== enok – Histone acetyltransferase, Drosophila melanogaster ==

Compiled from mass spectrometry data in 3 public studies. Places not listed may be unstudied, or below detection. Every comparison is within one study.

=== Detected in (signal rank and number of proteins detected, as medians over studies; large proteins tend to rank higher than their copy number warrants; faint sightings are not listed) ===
- prepupa	rank 4200 of 6900 (1 study)

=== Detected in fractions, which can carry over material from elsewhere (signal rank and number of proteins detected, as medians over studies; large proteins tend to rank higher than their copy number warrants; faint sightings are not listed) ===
- Kc167 cells, nucleus	rank 630 of 3600 (1 study)

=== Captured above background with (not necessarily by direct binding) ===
- anti-protein A pull-downs from cryo-milled Drosophila melanogaster embryos; NTAP-Ph pull-down vs mock pull-down: 4-fold (n=3)